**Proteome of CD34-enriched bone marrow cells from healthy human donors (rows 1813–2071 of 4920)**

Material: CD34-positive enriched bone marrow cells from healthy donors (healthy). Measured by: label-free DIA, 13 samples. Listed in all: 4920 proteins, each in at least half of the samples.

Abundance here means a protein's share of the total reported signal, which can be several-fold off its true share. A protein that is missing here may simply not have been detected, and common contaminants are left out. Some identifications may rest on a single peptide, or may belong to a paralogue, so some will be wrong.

rank	gene_name	description	amount (ppm)	detected_in
1813	HMBS	Porphobilinogen deaminase	59	13/13
1814	MESD	LRP chaperone MESD	59	13/13
1815	COPS6	COP9 signalosome complex subunit 6	59	13/13
1816	NIBAN2	Protein Niban 2	59	13/13
1817	NDUFAF2	NADH dehydrogenase [ubiquinone] 1 alpha subcomplex assembly factor 2	59	13/13
1818	PPID	Peptidyl-prolyl cis-trans isomerase D	59	13/13
1819	LXN	Latexin	59	13/13
1820	BPI	Bactericidal permeability-increasing protein	59	11/13
1821	RAB4A	Ras-related protein Rab-4A	59	13/13
1822	QARS1	Glutamine--tRNA ligase	59	13/13
1823	SCRN2	Secernin-2	59	13/13
1824	NIP7	60S ribosome subunit biogenesis protein NIP7 homolog	59	13/13
1825	CRKL	Crk-like protein	59	13/13
1826	XRCC1	DNA repair protein XRCC1	59	13/13
1827	GUK1	Guanylate kinase	59	13/13
1828	DPM3	Dolichol-phosphate mannosyltransferase subunit 3	59	13/13
1829	ATG3	Ubiquitin-like-conjugating enzyme ATG3	59	13/13
1830	SMC2	Structural maintenance of chromosomes protein 2	59	13/13
1831	GCC1	GRIP and coiled-coil domain-containing protein 1	59	8/13
1832	DCTN3	Dynactin subunit 3	59	13/13
1833	AFG3L2	Mitochondrial inner membrane m-AAA protease component AFG3L2	59	13/13
1834	UBR7	Putative E3 ubiquitin-protein ligase UBR7	59	13/13
1835	SNW1	SNW domain-containing protein 1	58	13/13
1836	CCDC33	Coiled-coil domain-containing protein 33	58	13/13
1837	ME3	NADP-dependent malic enzyme, mitochondrial	58	13/13
1838	PAFAH1B1	Platelet-activating factor acetylhydrolase IB subunit beta	58	13/13
1839	IDH3G	Isocitrate dehydrogenase [NAD] subunit gamma, mitochondrial	58	13/13
1840	HK2	Hexokinase-2	58	13/13
1841	WDR5	WD repeat-containing protein 5	58	13/13
1842	TMEM30A	Cell cycle control protein 50A	58	13/13
1843	DYNLRB1	Dynein light chain roadblock-type 1	58	13/13
1844	RUNX1	Runt-related transcription factor 1	58	12/13
1845	GYPC	Glycophorin-C	58	12/13
1846	RP2	Protein XRP2	58	13/13
1847	TMED4	Transmembrane emp24 domain-containing protein 4	58	13/13
1848	ACOT7	Cytosolic acyl coenzyme A thioester hydrolase	58	13/13
1849	HLA-H	Putative HLA class I histocompatibility antigen, alpha chain H	58	9/13
1850	CDK11B	Cyclin-dependent kinase 11B	58	13/13
1851	PPIL3	Peptidyl-prolyl cis-trans isomerase-like 3	58	13/13
1852	PACSIN2	Protein kinase C and casein kinase substrate in neurons protein 2	58	13/13
1853	CCDC124	Coiled-coil domain-containing protein 124	58	13/13
1854	ISY1	Pre-mRNA-splicing factor ISY1 homolog	58	13/13
1855	LAT2	Linker for activation of T-cells family member 2	58	13/13
1856	CRIP1	Cysteine-rich protein 1	57	13/13
1857	PSTPIP2	Proline-serine-threonine phosphatase-interacting protein 2	57	13/13
1858	MRRF	Ribosome-recycling factor, mitochondrial	57	12/13
1859	SRSF5	Serine/arginine-rich splicing factor 5	57	13/13
1860	STK26	Serine/threonine-protein kinase 26	57	12/13
1861	LRPAP1	Alpha-2-macroglobulin receptor-associated protein	57	13/13
1862	PCCB	Propionyl-CoA carboxylase beta chain, mitochondrial	57	13/13
1863	AGPS	Alkyldihydroxyacetonephosphate synthase, peroxisomal	57	13/13
1864	CYBRD1	Plasma membrane ascorbate-dependent reductase CYBRD1	57	12/13
1865	MARCKSL1	MARCKS-related protein	57	13/13
1866	ABCF1	ATP-binding cassette sub-family F member 1	57	13/13
1867	KGD4	Alpha-ketoglutarate dehydrogenase component 4	57	13/13
1868	DRG1	Developmentally-regulated GTP-binding protein 1	57	13/13
1869	NIPSNAP3A	Protein NipSnap homolog 3A	57	13/13
1870	LGALS3BP	Galectin-3-binding protein	57	13/13
1871	MAP2K2	Dual specificity mitogen-activated protein kinase kinase 2	57	13/13
1872	EIF4A2	Eukaryotic initiation factor 4A-II	57	13/13
1873	ILKAP	Integrin-linked kinase-associated serine/threonine phosphatase 2C	57	13/13
1874	RANBP3	Ran-binding protein 3	57	13/13
1875	LAMTOR2	Ragulator complex protein LAMTOR2	57	13/13
1876	EPS15	Epidermal growth factor receptor substrate 15	57	13/13
1877	SEC23B	Protein transport protein Sec23B	57	13/13
1878	ACY1	Aminoacylase-1	57	13/13
1879	TUBG1	Tubulin gamma-1 chain	57	13/13
1880	SNX6	Sorting nexin-6	57	13/13
1881	PM20D2	Xaa-Arg dipeptidase	57	13/13
1882	HEMGN	Hemogen	57	12/13
1883	SLC25A20	Mitochondrial carnitine/acylcarnitine carrier protein	57	13/13
1884	AIP	AH receptor-interacting protein	57	13/13
1885	RNASET2	Ribonuclease T2	57	13/13
1886	DIABLO	Diablo IAP-binding mitochondrial protein	56	13/13
1887	EBNA1BP2	Probable rRNA-processing protein EBP2	56	13/13
1888	PSMD11	26S proteasome non-ATPase regulatory subunit 11	56	13/13
1889	DOCK10	Dedicator of cytokinesis protein 10	56	13/13
1890	PPP1R7	Protein phosphatase 1 regulatory subunit 7	56	13/13
1891	SNX2	Sorting nexin-2	56	13/13
1892	SCARB2	Lysosome membrane protein 2	56	13/13
1893	NRF1	Nuclear respiratory factor 1	56	11/13
1894	PRAF2	PRA1 family protein 2	56	10/13
1895	CRYL1	Lambda-crystallin homolog	56	13/13
1896	RBM42	RNA-binding protein 42	56	13/13
1897	NUP98	Nuclear pore complex protein Nup98-Nup96	56	13/13
1898	OXA1L	Mitochondrial inner membrane protein OXA1L	56	13/13
1899	CYFIP1	Cytoplasmic FMR1-interacting protein 1	56	13/13
1900	AP2S1	AP-2 complex subunit sigma	56	13/13
1901	MTREX	Exosome RNA helicase MTR4	56	13/13
1902	CLEC3B	Tetranectin	56	12/13
1903	NDUFV2	NADH dehydrogenase [ubiquinone] flavoprotein 2, mitochondrial	56	13/13
1904	OGT	UDP-N-acetylglucosamine--peptide N-acetylglucosaminyltransferase 110 kDa subunit	56	13/13
1905	ADSL	Adenylosuccinate lyase	56	13/13
1906	NRAS	GTPase NRas	56	13/13
1907	PLEC	Plectin	56	13/13
1908	MRPS27	Small ribosomal subunit protein mS27	56	13/13
1909	NTPCR	Cancer-related nucleoside-triphosphatase	56	13/13
1910	DPP3	Dipeptidyl peptidase 3	56	13/13
1911	EIF2AK2	Interferon-induced, double-stranded RNA-activated protein kinase	56	13/13
1912	PPME1	Protein phosphatase methylesterase 1	56	13/13
1913	RAB43	Ras-related protein Rab-43	56	13/13
1914	EIF4G3	Eukaryotic translation initiation factor 4 gamma 3	56	13/13
1915	ATXN2L	Ataxin-2-like protein	55	13/13
1916	HVCN1	Voltage-gated hydrogen channel 1	55	12/13
1917	AP3D1	AP-3 complex subunit delta-1	55	13/13
1918	MPI	Mannose-6-phosphate isomerase	55	13/13
1919	PSMD5	26S proteasome non-ATPase regulatory subunit 5	55	13/13
1920	ECHDC1	Ethylmalonyl-CoA decarboxylase	55	13/13
1921	PTPN11	Tyrosine-protein phosphatase non-receptor type 11	55	13/13
1922	GRWD1	Glutamate-rich WD repeat-containing protein 1	55	12/13
1923	EXOSC8	Exosome complex component RRP43	55	12/13
1924	UFL1	E3 UFM1-protein ligase 1	55	13/13
1925	DFFA	DNA fragmentation factor subunit alpha	55	12/13
1926	RAB18	Ras-related protein Rab-18	55	13/13
1927	FNBP1	Formin-binding protein 1	55	13/13
1928	ALDH18A1	Delta-1-pyrroline-5-carboxylate synthase	55	13/13
1929	NCF2	Neutrophil cytosol factor 2	55	13/13
1930	REEP5	Receptor expression-enhancing protein 5	55	13/13
1931	NUDCD1	NudC domain-containing protein 1	55	13/13
1932	MCRIP1	Mapk-regulated corepressor-interacting protein 1	55	11/13
1933	KIF5B	Kinesin-1 heavy chain	55	13/13
1934	RCSD1	CapZ-interacting protein	55	13/13
1935	MRPL54	Large ribosomal subunit protein mL54	55	10/13
1936	CASP1	Caspase-1	55	13/13
1937	DSTN	Destrin	55	13/13
1938	SMARCD2	SWI/SNF-related matrix-associated actin-dependent regulator of chromatin subfamily D member 2	55	13/13
1939	PPP6R1	Serine/threonine-protein phosphatase 6 regulatory subunit 1	55	13/13
1940	POLR1G	DNA-directed RNA polymerase I subunit RPA34	55	12/13
1941	ITGA2B	Integrin alpha-IIb	55	13/13
1942	CIAO1	Probable cytosolic iron-sulfur protein assembly protein CIAO1	55	13/13
1943	CHCHD4	Mitochondrial intermembrane space import and assembly protein 40	55	13/13
1944	MRPL19	Large ribosomal subunit protein bL19m	55	13/13
1945	ACADS	Short-chain specific acyl-CoA dehydrogenase, mitochondrial	55	13/13
1946	ASH2L	Set1/Ash2 histone methyltransferase complex subunit ASH2	55	13/13
1947	INPP5D	Phosphatidylinositol 3,4,5-trisphosphate 5-phosphatase 1	55	13/13
1948	TNFAIP8L2	Tumor necrosis factor alpha-induced protein 8-like protein 2	55	13/13
1949	EXOSC5	Exosome complex component RRP46	54	13/13
1950	RAB5A	Ras-related protein Rab-5A	54	13/13
1951	ALG1	Chitobiosyldiphosphodolichol beta-mannosyltransferase	54	12/13
1952	EHD3	EH domain-containing protein 3	54	13/13
1953	RAB6A	Ras-related protein Rab-6A	54	13/13
1954	PTPN7	Tyrosine-protein phosphatase non-receptor type 7	54	13/13
1955	LPCAT2	Lysophosphatidylcholine acyltransferase 2	54	13/13
1956	NDUFA11	NADH dehydrogenase [ubiquinone] 1 alpha subcomplex subunit 11	54	11/13
1957	COL6A1	Collagen alpha-1(VI) chain	54	7/13
1958	SERF2	Small EDRK-rich factor 2	54	13/13
1959	M0R150	Uncharacterized protein	54	13/13
1960	PPP5C	Serine/threonine-protein phosphatase 5	54	13/13
1961	THOC3	THO complex subunit 3	54	12/13
1962	CPPED1	Serine/threonine-protein phosphatase CPPED1	54	13/13
1963	PALS2	Protein PALS2	54	13/13
1964	SEC13	Protein SEC13 homolog	54	13/13
1965	NHLRC2	NHL repeat-containing protein 2	54	13/13
1966	ATP6V1F	V-type proton ATPase subunit F	54	13/13
1967	VAPB	Vesicle-associated membrane protein-associated protein B/C	54	13/13
1968	ADA2	Adenosine deaminase 2	54	13/13
1969	ARL3	ADP-ribosylation factor-like protein 3	54	13/13
1970	PLEKHO2	Pleckstrin homology domain-containing family O member 2	54	13/13
1971	PITHD1	PITH domain-containing protein 1	54	13/13
1972	PDS5A	Sister chromatid cohesion protein PDS5 homolog A	54	13/13
1973	DIAPH1	Protein diaphanous homolog 1	54	13/13
1974	SERPINB10	Serpin B10	54	13/13
1975	S100P	Protein S100-P	53	11/13
1976	RAB21	Ras-related protein Rab-21	53	13/13
1977	SON	Protein SON	53	13/13
1978	AASDHPPT	L-aminoadipate-semialdehyde dehydrogenase-phosphopantetheinyl transferase	53	13/13
1979	PSMD12	26S proteasome non-ATPase regulatory subunit 12	53	13/13
1980	CERS2	Ceramide synthase 2	53	13/13
1981	RBM17	Splicing factor 45	53	13/13
1982	TBXAS1	Thromboxane-A synthase	53	13/13
1983	PRMT5	Protein arginine N-methyltransferase 5	53	13/13
1984	CBLL1	E3 ubiquitin-protein ligase Hakai	53	13/13
1985	GSTM3	Glutathione S-transferase Mu 3	53	12/13
1986	ARHGAP4	Rho GTPase-activating protein 4	53	13/13
1987	AMPD2	AMP deaminase 2	53	13/13
1988	EIF2S3	Eukaryotic translation initiation factor 2 subunit 3	53	13/13
1989	LNPEP	Leucyl-cystinyl aminopeptidase	53	13/13
1990	PDIA5	Protein disulfide-isomerase A5	53	13/13
1991	C9	Complement component C9	53	12/13
1992	BOLA2	BolA-like protein 2	53	13/13
1993	CTSA	Lysosomal protective protein	53	13/13
1994	HPF1	Histone PARylation factor 1	53	13/13
1995	SDF4	45 kDa calcium-binding protein	53	12/13
1996	EXOSC10	Exosome complex component 10	53	13/13
1997	ENTPD1	Ectonucleoside triphosphate diphosphohydrolase 1	53	7/13
1998	GLS	Glutaminase kidney isoform, mitochondrial	53	13/13
1999	HK3	Hexokinase-3	53	10/13
2000	OAT	Ornithine aminotransferase, mitochondrial	53	13/13
2001	PPP1R18	Phostensin	53	13/13
2002	PRKAR2B	cAMP-dependent protein kinase type II-beta regulatory subunit	53	13/13
2003	TOMM22	Mitochondrial import receptor subunit TOM22 homolog	53	13/13
2004	MAPKAPK2	MAP kinase-activated protein kinase 2	53	13/13
2005	MAVS	Mitochondrial antiviral-signaling protein	52	13/13
2006	E9PSI1	Transmembrane 9 superfamily member	52	13/13
2007	POLE3	DNA polymerase epsilon subunit 3	52	12/13
2008	CISD1	CDGSH iron-sulfur domain-containing protein 1	52	13/13
2009	PGAM5	Serine/threonine-protein phosphatase PGAM5, mitochondrial	52	13/13
2010	CAB39	Calcium-binding protein 39	52	13/13
2011	MAP2K1	Dual specificity mitogen-activated protein kinase kinase 1	52	13/13
2012	PRKAR1B	cAMP-dependent protein kinase type I-beta regulatory subunit	52	13/13
2013	PDCL3	Phosducin-like protein 3	52	13/13
2014	COX7A2L	Cytochrome c oxidase subunit 7A2-like, mitochondrial	52	13/13
2015	PRPF6	Pre-mRNA-processing factor 6	52	13/13
2016	THOC6	THO complex subunit 6	52	13/13
2017	BCAS2	Pre-mRNA-splicing factor SPF27	52	13/13
2018	MFAP1	Microfibrillar-associated protein 1	52	13/13
2019	CFDP1	Craniofacial development protein 1	52	12/13
2020	DNASE2	Deoxyribonuclease-2-alpha	52	13/13
2021	PLBD2	Putative phospholipase B-like 2	52	13/13
2022	COPG2	Coatomer subunit gamma-2	52	13/13
2023	TES	Testin	52	13/13
2024	LONP1	Lon protease homolog, mitochondrial	52	13/13
2025	RBM10	RNA-binding protein 10	52	13/13
2026	MRPL9	Large ribosomal subunit protein bL9m	52	13/13
2027	LRRC47	Leucine-rich repeat-containing protein 47	52	13/13
2028	BDH2	Dehydrogenase/reductase SDR family member 6	51	13/13
2029	APBB1IP	Amyloid beta A4 precursor protein-binding family B member 1-interacting protein	51	13/13
2030	SLC25A46	Mitochondrial outer membrane protein SLC25A46	51	11/13
2031	ACOT13	Acyl-coenzyme A thioesterase 13	51	13/13
2032	TRIM21	E3 ubiquitin-protein ligase TRIM21	51	13/13
2033	ADD1	Alpha-adducin	51	13/13
2034	MSRA	Mitochondrial peptide methionine sulfoxide reductase	51	13/13
2035	RAP1GDS1	Rap1 GTPase-GDP dissociation stimulator 1	51	13/13
2036	NFKB1	Nuclear factor NF-kappa-B p105 subunit	51	13/13
2037	SLC25A12	Electrogenic aspartate/glutamate antiporter SLC25A12, mitochondrial	51	13/13
2038	TNFAIP8L3	Tumor necrosis factor alpha-induced protein 8-like protein 3	51	12/13
2039	BRK1	Protein BRICK1	51	13/13
2040	PRG2	Bone marrow proteoglycan	51	10/13
2041	MACROD1	ADP-ribose glycohydrolase MACROD1	51	11/13
2042	ZC3H18	Zinc finger CCCH domain-containing protein 18	51	13/13
2043	PITRM1	Presequence protease, mitochondrial	51	13/13
2044	ALDH16A1	Aldehyde dehydrogenase family 16 member A1	51	13/13
2045	MTX1	Metaxin-1	51	12/13
2046	NCSTN	Nicastrin	51	13/13
2047	TIMM29	Mitochondrial import inner membrane translocase subunit Tim29	51	11/13
2048	CD36	Platelet glycoprotein 4	51	10/13
2049	POLD2	DNA polymerase delta subunit 2	51	13/13
2050	BST2	Bone marrow stromal antigen 2	51	13/13
2051	LGALS9	Galectin-9	51	13/13
2052	NASP	Nuclear autoantigenic sperm protein	51	13/13
2053	NUP160	Nuclear pore complex protein Nup160	51	13/13
2054	ETV6	Transcription factor ETV6	51	13/13
2055	STAT6	Signal transducer and activator of transcription 6	51	13/13
2056	TIMM44	Mitochondrial import inner membrane translocase subunit TIM44	51	13/13
2057	ANKRD28	Serine/threonine-protein phosphatase 6 regulatory ankyrin repeat subunit A	51	9/13
2058	SATB1	DNA-binding protein SATB1	51	12/13
2059	DNAJB1	DnaJ homolog subfamily B member 1	51	13/13
2060	IK	Protein Red	51	13/13
2061	STXBP2	Syntaxin-binding protein 2	51	13/13
2062	FN1	Fibronectin	50	13/13
2063	CCDC25	Coiled-coil domain-containing protein 25	50	13/13
2064	RAE1	mRNA export factor RAE1	50	13/13
2065	GPX7	Glutathione peroxidase 7	50	10/13
2066	SUCLA2	Succinate--CoA ligase [ADP-forming] subunit beta, mitochondrial	50	13/13
2067	MRPL41	Large ribosomal subunit protein mL41	50	10/13
2068	UFC1	Ubiquitin-fold modifier-conjugating enzyme 1	50	13/13
2069	SH3GLB2	Endophilin-B2	50	13/13
2070	NUP62	Nuclear pore glycoprotein p62	50	13/13
2071	CEACAM6	Cell adhesion molecule CEACAM6	50	12/13